**Negative-ion polar metabolites in human upper aerodigestive tract cancer cell lines**

Cancer cell lines of the upper aerodigestive tract, mostly head and neck carcinomas, were grown untreated. Cells were washed with cold phosphate-buffered saline, and polar metabolites were extracted in cold 80% methanol and measured by hydrophilic interaction chromatography with targeted mass spectrometry in negative ion mode. Each sample is a different cell line of this cancer type, so the profile is an average across lines.

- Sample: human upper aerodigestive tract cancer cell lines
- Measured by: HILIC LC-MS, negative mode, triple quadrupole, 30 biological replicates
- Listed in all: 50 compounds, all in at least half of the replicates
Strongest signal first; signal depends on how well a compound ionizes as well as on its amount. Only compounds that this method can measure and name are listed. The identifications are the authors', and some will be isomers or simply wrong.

rank,compound,detected_in
1,Hexose,30/30
2,Lactic acid,30/30
3,Sorbitol,30/30
4,Malic acid,30/30
5,Succinic acid or Methylmalonic acid,30/30
6,Citric acid,30/30
7,Glutathione,30/30
8,Pantothenic acid,30/30
9,Phosphocreatine,30/30
10,Fumaric acid or Maleic acid or 2-Oxoisovaleric acid,30/30
11,Xanthine,30/30
12,Hexose phosphate,30/30
13,Uracil,30/30
14,NAD+,30/30
15,UDP-galactose or UDP-glucose,30/30
16,Uric acid,30/30
17,Inositol,29/30
18,Ribose 5-phosphate or Ribulose 5-phosphate,30/30
19,Isocitric acid,30/30
20,Thymine,28/30
21,4-Pyridoxic acid,25/30
22,Glucuronic acid,30/30
23,2-Oxoglutaric acid,25/30
24,Dihydroxyacetone phosphate or Glyceraldehyde 3-phosphate,30/30
25,Uridine,30/30
26,6-Phosphogluconic acid,28/30
27,Glutathione disulfide,30/30
28,Oxalic acid,29/30
29,3-Phosphoglyceric acid,30/30
30,Adipic acid,30/30
31,Aconitic acid,30/30
32,2-Aminoadipic acid,29/30
33,AMP,30/30
34,Hypoxanthine,29/30
35,Cystathionine,28/30
36,Adenine,26/30
37,3-Methyladipic acid or Pimelic acid,28/30
38,Malondialdehyde,29/30
39,2-Hydroxybutyric acid,28/30
40,Inosine,30/30
41,GMP,30/30
42,Erythrose 4-phosphate,27/30
43,Kynurenine,29/30
44,Phosphoenolpyruvic acid,30/30
45,Guanosine,29/30
46,CMP,30/30
47,NADP+,27/30
48,dCMP,22/30
49,Cytidine,22/30
50,cAMP,24/30

Hexose, lactate and the TCA cycle acids malate, succinate and citrate give strong signals, as expected for glycolytic, respiring cancer cells, along with glutathione and phosphocreatine. The negative-ion panel covers only part of the polar metabolome, and most amino acids are not in this list. Signal strength in targeted mass spectrometry also depends on how well each compound ionizes, so ranks between different compounds are approximate.